Homo sapiens CRISPLD1, Cysteine-rich secretory protein LCCL domain-containing 1

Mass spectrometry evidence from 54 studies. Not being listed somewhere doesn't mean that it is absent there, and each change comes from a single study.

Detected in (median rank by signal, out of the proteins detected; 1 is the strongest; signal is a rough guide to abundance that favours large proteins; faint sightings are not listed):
- retinal pigment epithelium: no. 450 of 7100 (1 study)
- semen: no. 310 of 1300 (2 studies, 290 to 330)
- seminal plasma: no. 280 of 780 (1 study)
- D283 Med cells: no. 1100 of 9600 (1 study)
- cartilage: no. 290 of 620 (1 study)
- NP/inner annulus fibrosus: no. 370 of 990 (1 study)
- nucleus pulposus: no. 360 of 830 (1 study)
- differentiated neurons: no. 760 of 3200 (1 study)
- articular cartilage: no. 1100 of 3800 (2 studies, 44 to 2100)
- iPSC-derived retinal pigment epithelium: no. 2200 of 7600 (1 study)
- tear fluid: no. 1300 of 2400 (2 studies, 810 to 1800)
- outer annulus fibrosus: no. 1000 of 1500 (1 study)
- prostate: no. 1400 of 2500 (1 study)
- stem cell-derived islets: no. 2000 of 4700 (1 study)
- oocytes: no. 1300 of 1900 (1 study)
- germinal vesicle oocytes: no. 2300 of 6000 (1 study)
- midbrain organoids: no. 2500 of 6300 (1 study)
- NCI-H660 cells: no. 3100 of 9500 (1 study)
- cartilage chondrocytes: no. 1900 of 3100 (1 study)
- cerebral organoids: no. 3200 of 7800 (1 study)
- sperm: no. 2300 of 3600 (2 studies, 1300 to 3300)
- iPSC-derived cardioids: no. 2600 of 4600 (1 study)
- Ewing sarcoma cells: no. 3400 of 7300 (1 study)
- iPSC-derived neural cells: no. 3800 of 8300 (1 study)
- thoracic aorta: no. 3600 of 6800 (1 study)
- 2-cell embryo: no. 3400 of 6100 (1 study)
- lentoid bodies: no. 4500 of 8700 (1 study)
- Ishikawa cells: no. 4000 of 6800 (1 study)
- iPSC-derived cardiomyocytes: no. 5200 of 11000 (1 study)
- iPSC-derived midbrain progenitor cells: no. 4300 of 6700 (1 study)
- induced neurons: no. 5200 of 8700 (2 studies)
- articular chondrocytes: no. 4900 of 7200 (1 study)

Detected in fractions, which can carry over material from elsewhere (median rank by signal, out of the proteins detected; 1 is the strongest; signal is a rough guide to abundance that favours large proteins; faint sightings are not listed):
- Kelly cells, culture medium: no. 110 of 690 (1 study)
- keratinocytes, culture medium: no. 210 of 1200 (1 study)
- NB-19 cells, culture medium: no. 180 of 750 (1 study)
- kidney organoids, extracellular matrix: no. 660 of 3500 (1 study)

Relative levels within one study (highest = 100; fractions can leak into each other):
- HCC1569 cells 100, LCC2 cells 47, HCC1187 cells 41, BT-549 cells 40, down to SK-BR-3 cells 25
- HCC2157 cells 100, HCC1599 cells 93, BT-549 cells 59, HCC1937 cells 52, down to MDA-MB-231 cells 40
- TMD5 cells 100, MOLT-13 cells 91, RCH-ACV cells 75, COG-LL-402h cells 70, down to REH cells 15

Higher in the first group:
- term vs second trimester gestation, in extracellular vesicles isolated from human amniotic fluid: 2.6-fold (n=6)
- day 70 vs day 0 of differentiation, in human cerebral organoids derived from stem cells: 2.1-fold (n=4)
- day 120 vs day 0 of differentiation, in human cerebral organoids derived from stem cells: 4.2-fold (n=4)
- 30 days of differentiation vs undifferentiated stem cells, in human neocortex-derived neuroepithelial stem cell cultures: 36-fold (n=3)
- 60 days of differentiation vs undifferentiated stem cells, in human neocortex-derived neuroepithelial stem cell cultures: 85-fold (n=3)
- 90 days of differentiation vs undifferentiated stem cells, in human neocortex-derived neuroepithelial stem cell cultures: 85-fold (n=3)
- 120 days of differentiation vs undifferentiated stem cells, in human neocortex-derived neuroepithelial stem cell cultures: 13-fold (n=2)
- embryoid bodies vs iPSCs, in embryoid bodies differentiated from human hi12 iPSCs vs human hi12 induced pluripotent stem cells: 1.4-fold (n=3)
- FAM134A/B/C, TEX264 and CCPG1 quintuple knockout vs wild type, in day-12 induced neurons derived from human H9 embryonic stem cells: 1.4-fold (n=3)
- day 7 of neuronal induction vs undifferentiated iPSCs, in human iPSC-derived cells carrying doxycycline-inducible NGN2, cultured feeder-free: 2-fold (n=3)
- day 14 of neuronal induction vs undifferentiated iPSCs, in human iPSC-derived cells carrying doxycycline-inducible NGN2, cultured feeder-free: 3.1-fold (n=3)
- day 60 vs day 5 of maturation, wild type, in human iPSC-derived cardiomyocytes: quantified only in WT day 60 flat (n=3)
- day 60 vs day 5 of maturation, cTnC D65A mutant, in human iPSC-derived cardiomyocytes: quantified only in D65A day 60 flat (n=3)
- day 17 of differentiation vs day 0, in human induced pluripotent stem cells differentiated into keratinocytes in culture: 3.1-fold (n=5)
- day 14 of neuronal differentiation vs undifferentiated iPSCs, in human KOLF2.1J iPSCs differentiated into neurons in culture: 1.6-fold (n=5)
- day 21 of neuronal differentiation vs undifferentiated iPSCs, in human KOLF2.1J iPSCs differentiated into neurons in culture: 1.7-fold (n=5)
- day 28 of neuronal differentiation vs undifferentiated iPSCs, in human KOLF2.1J iPSCs differentiated into neurons in culture: 2.5-fold (n=5)
- day 13 of differentiation vs day 0 iPSCs, in human Ff-I01 iPSCs differentiated into hepatocyte-like cells in 2D culture: 2.5-fold (n=3)
- day 3 vs day 0 of neuronal induction, 2D culture, in human ReNcell neural stem cells differentiated into neurons: 1.7-fold (n=2)
- day 8 vs day 0 of neuronal induction, 2D culture, in human ReNcell neural stem cells differentiated into neurons: 3.7-fold (n=2)
- day 18 vs day 0 of neuronal induction, 2D culture, in human ReNcell neural stem cells differentiated into neurons: 3.1-fold (n=2)
- day 3 vs day 0 of neuronal induction, 3D culture, in human ReNcell neural stem cells differentiated into neurons: 2.9-fold (n=2); this study has 2 more such comparisons
- differentiated vs undifferentiated, wild type, in human SH-SY5Y neuroblastoma cells: quantified only in Diff WT (n=3)
- retinoic acid in 10% FBS for 6 days vs undifferentiated, in human SH-SY5Y neuroblastoma cells: 9.7-fold (n=3)
- retinoic acid then retinoic acid plus TPA in 10% FBS for 6 days vs undifferentiated, in human SH-SY5Y neuroblastoma cells: 3.4-fold (n=3)
- retinoic acid in 3% FBS for 6 days vs undifferentiated, in human SH-SY5Y neuroblastoma cells: 10-fold (n=3)
- retinoic acid then retinoic acid plus TPA in 3% FBS for 6 days vs undifferentiated, in human SH-SY5Y neuroblastoma cells: 5.7-fold (n=3)
- differentiation for 10 days vs undifferentiated, wild type, in human SH-SY5Y neuroblastoma cells: 1.8-fold (n=3)

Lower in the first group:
- high-grade (degraded) vs low-grade (intact) cartilage from the same patients, in chondrocytes freshly isolated from knee cartilage of people with osteoarthritis: 1.5-fold (n=68)
- TSPAN2 overexpression vs CD63 overexpression, in extracellular vesicles from human HEK-293T cells: 2.3-fold (n=3)
- induced hepatocytes vs iPSCs, both control, in induced hepatocytes differentiated from human iPSCs in culture vs human induced pluripotent stem cells: quantified only in iPSC control (n=5)
- passage 0 vs day 17 of differentiation, in human induced pluripotent stem cells differentiated into keratinocytes in culture: 3.2-fold (n=5)
- doxycycline-induced CTTN knockdown vs uninduced, in Mel-167 circulating melanoma tumor cell line with doxycycline-inducible CTTN shRNA: 1.8-fold (n=3)
- 12 h after enzymatic dissociation vs undissociated monolayer, in human induced pluripotent stem cell-derived retinal pigment epithelium monolayers: 3.1-fold (n=3)
- 48 h after enzymatic dissociation vs undissociated monolayer, in human induced pluripotent stem cell-derived retinal pigment epithelium monolayers: 2.8-fold (n=3)

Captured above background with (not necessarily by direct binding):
- MXP probe pull-down vs DMSO beads, in pull-downs from lysates of BRCA1-corrected human UWB1.289 ovarian cancer cells: quantified only in Corrected MXP (n=2)
- MXP probe pull-down vs negative-control probe MXP-NC, in pull-downs from lysates of BRCA1-corrected human UWB1.289 ovarian cancer cells: quantified only in Corrected MXP (n=2)